**Dmel\CG17712, BcDNA.GH03377 in Drosophila melanogaster**

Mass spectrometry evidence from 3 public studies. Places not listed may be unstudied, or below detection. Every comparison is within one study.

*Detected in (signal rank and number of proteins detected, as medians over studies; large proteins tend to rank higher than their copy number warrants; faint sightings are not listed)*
• prepupa  no. 2300 of 6900 (1 study)
• S2R+ cells  no. 2300 of 4200 (1 study)

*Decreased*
• salm knockdown vs wild type, in indirect flight muscles of adult Drosophila melanogaster: 3.8x (n=2)

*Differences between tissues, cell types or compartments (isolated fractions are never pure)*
• jump muscle vs flight muscle, in Drosophila melanogaster: 23x lower (n=2)